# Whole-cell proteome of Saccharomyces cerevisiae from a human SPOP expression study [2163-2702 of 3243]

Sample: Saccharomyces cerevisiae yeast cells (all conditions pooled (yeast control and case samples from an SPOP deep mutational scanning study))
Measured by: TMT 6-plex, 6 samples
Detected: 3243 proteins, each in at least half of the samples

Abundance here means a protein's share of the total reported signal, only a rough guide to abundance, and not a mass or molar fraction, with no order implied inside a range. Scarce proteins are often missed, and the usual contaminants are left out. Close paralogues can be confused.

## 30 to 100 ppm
ACS1
ADD66
AGP1
AIM23
AIM25
AIM3
AIM36
ALG8
ALT2
ANR2
ANT1
ARA2
ARH1
ASM4
ATG1
ATG26
ATO3
ATP12
ATP4
BEM3
BER1
BNA1
BSC6
BUD32
BUD7
BUG1
CCL1
CDC11
CDC16
CDC42
CEF1
CGR1
CHS3
CLB2
CLP1
CNB1
CNM67
COS3
COX5B
CSN12
CTK1
CTR3
CYC3
CYK3
DBP6
DCD1
DCK1
DCR2
DEP1
DPH6
DUG3
EAF1
ECM14
EFM4
EKI1
ENT1
ERD2
ERP2
ERR1
ERV46
EXG2
FAB1
FHL1
FMS1
FOB1
FPR2
FUS3
FZO1
GDA1
GLO4
GNP1
GNT1
GRX1
GRX4
GTR2
HAL5
HAL9
HAP5
HCH1
HEH2
HNT2
HPA3
HPM1
HST1
HYM1
IES2
IFM1
IML1
IMO32
INP54
IRC20
ISC1
JEM1
KAP122
KKQ8
KOG1
KRE6
LAC1
LAM1
LDH1
LEM3
LMO1
LPL1
LTO1
MCT1
MDL2
MET8
MGR1
MHO1
MHT1
MIC10
MIC27
MKS1
MNS1
MNT3
MPT5
MRPL11
MRPL19
MRPS28
MSB3
MSF1
MSL5
MSP1
MSS4
MTR3
NBR9
NCA2
NDC80
NNF2
NNT1
NOC4
NPC2
NPL4
NRP1
NUP49
ORC3
ORT1
PAL1
PBN1
PBP4
PDR1
PEP3
PET112
PEX25
PEX30
PFA4
PFF1
PFY1
PGA1
PHO2
PHO87
PKH3
PKR1
PLP2
PMT7
POF1
POL31
POM34
POP2
POP4
PPM1
PRP2
PRP21
PRP24
PSD1
PSP1
PSY2
PTC1
PTC5
PTC7
PXR1
QCR7
RAD4
RCN1
RDL2
REF2
REG1
REX3
REX4
RHO3
RHO5
RIC1
RIF1
RKM1
RMT2
RNH201
ROM2
ROY1
RPA12
RPA43
RPB10
RPB3
RPB8
RPC10
RPC25
RPD3
RPL15B
RPL22B
RPN12
RRD2
RRP36
RRP46
RTC5
RTK1
RTT101
RUB1
SAM37
SBH2
SCW4
SDH2
SEA4
SEC11
SEC28
SEC9
SET3
SFK1
SHR3
SHY1
SIT4
SKN7
SLK19
SLM5
SMC5
SMM1
SNF5
SNO1
SNX3
SNX4
SOK2
SPC105
SPC110
SPC34
SPC42
SPO7
SPS100
SPT10
SPT15
SPT7
SPT8
SRB4
SSK2
STR2
STR3
SYG1
TAF10
TAF7
TAF8
TBF1
TFB2
TFC3
TFC6
THI12
THP1
TMA23
TRM12
TRM44
TRS33
TRS65
TRZ1
TSC10
TSR2
TUB3
TYE7
UBP14
UFO1
UGO1
ULP1
UPF3
USB1
USE1
UTP30
VAB2
VAM6
VBA4
VCX1
VID22
VOA1
VPS15
VPS34
VPS38
VRG4
VRP1
WTM2
YAF9
YBR137W
YBR225W
YCG1
YCH1
YCK1
YCR016W
YDR109C
YDR338C
YDR444W
YEH1
YEH2
YGR237C
YGR283C
YIH1
YIP5
YJR098C
YLR345W
YLR352W
YMC2
YML096W
YMR074C
YMR114C
YMR265C
YMR310C
YNL115C
YNL193W
YOR289W
YOR385W
YPK9
YPR098C
YPR114W
YSC84
YTA6
ZDS1

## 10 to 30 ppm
ADH2
ADI1
AIM14
AIM4
AKR2
ALG13
APC4
APS1
ARG3
ASG1
ATG20
ATG4
AVT6
BMT6
BNA2
BSP1
BUD16
BUD17
BUD21
BUD31
CAB3
CAD1
CAP2
CAT2
CDC14
CDC27
CDC31
CDC34
CDC5
CGI121
CLA4
COQ2
COX11
CSL4
CTF8
CTO1
CTR2
CTR86
CUE1
CUS1
CWC24
DCC1
DGA1
DMA2
DOG2
DYN1
ECM2
ECM30
ECT1
EDC1
EFM5
ENV10
EOS1
ERJ5
ERV1
EXG1
FCP1
FMP32
FOL3
FPK1
GAA1
GAS3
GCG1
GCV3
GDH3
GID8
GLO2
GPB1
GPI10
GPI12
GPI8
GPN3
GRR1
GTT3
GYP5
HAP1
HES1
HMX1
HSF1
HSP30
INM2
IOC4
ISM1
IVY1
JIP4
KIC1
LRG1
MAK32
MAL32
MAM3
MBP1
MDM1
MED1
MKK1
MMS2
MNN4
MOB1
MOD5
MRPL40
MSC3
MST1
MST28
MTF2
MTG2
NCS2
NHA1
NNR1
NPR1
NPY1
NSP1
NVJ1
OCA4
OPY1
ORC2
ORC6
OSW7
OTU2
PAM1
PAP2
PBP2
PER33
PEX1
PMT3
PNS1
PRP16
PRP40
PUF2
RAD53
RBL2
RCF2
RFX1
RGD3
RIB1
RKM2
RPS9A
RQT4
RRD1
RRP40
RRP45
RRP7
RRT2
RSA3
RSC1
RSF2
RSM7
RTS2
SAC7
SAD1
SCC4
SCP1
SCS22
SDH3
SDH5
SEN54
SIC1
SIP5
SKP2
SLU7
SMC6
SMD1
SMY2
SOG2
SOL2
SPE2
SPT20
SRL2
SSL1
STE4
STE7
SWT1
SYF2
TAD3
TFB4
THI7
THI80
TKL2
TMA16
TOS1
TPT1
TRM7
TRS130
TSR3
UBP10
UFE1
UNG1
VAM3
VAM7
VBA1
VHC1
VID30
VIR1
VPS33
VPS36
VPS52
VTC5
XDJ1
XPT1
YAP1
YBR242W
YDR514C
YER079W
YER152C
YGL114W
YGL185C
YGR122W
YHR097C
YIL077C
YIP4
YKL063C
YLL032C
YLR126C
YLR257W
YLR326W
YLR361C-A
YML020W
YML082W
YNL194C
YOR111W
YPL113C
YSC83
YSH1
YVH1